**Drosophila melanogaster CTTNBP2 N-terminal-like protein (Naus)**

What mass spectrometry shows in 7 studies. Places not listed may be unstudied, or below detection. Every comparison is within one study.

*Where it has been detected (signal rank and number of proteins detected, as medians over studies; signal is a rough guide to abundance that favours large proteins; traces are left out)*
- head  no. 1700 of 4600 (4 studies, 680 to 2000)
- S2R+ cells  no. 1900 of 4200 (1 study)
- prepupa  no. 3500 of 6900 (1 study)
- larva  no. 3100 of 5000 (1 study)

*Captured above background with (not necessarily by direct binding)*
- MIM-Emerald pull-down vs yw control pull-down — anti-GFP pull-downs from salivary glands of third instar Drosophila melanogaster larvae — 3.8-fold (n=4)